**Rattus norvegicus Gdpd2, Glycerophosphodiester phosphodiesterase domain containing 2**

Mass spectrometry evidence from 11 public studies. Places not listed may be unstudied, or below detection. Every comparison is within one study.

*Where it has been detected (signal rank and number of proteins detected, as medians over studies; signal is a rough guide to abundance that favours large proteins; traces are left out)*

  neocortex — no. 2200 of 3300 (1 study)
  hippocampus — no. 2200 of 3100 (3 studies, 620 to 5300)
  medial amygdala — no. 2700 of 4500 (1 study)
  spinal cord — no. 3400 of 6700 (2 studies, 3100 to 3700)
  brain — no. 3400 of 6100 (2 studies, 2100 to 4800)
  neurointermediate lobe of pituitary — no. 3800 of 7400 (2 studies, 3300 to 4300)

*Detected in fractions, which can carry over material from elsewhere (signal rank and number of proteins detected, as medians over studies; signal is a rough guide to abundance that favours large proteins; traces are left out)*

  cortical neurons, cell surface — no. 98 of 830 (1 study)

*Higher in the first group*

  NHE6 knockout vs wild type [hippocampus of 8.5-month-old male rats]: 1.9× (n=7)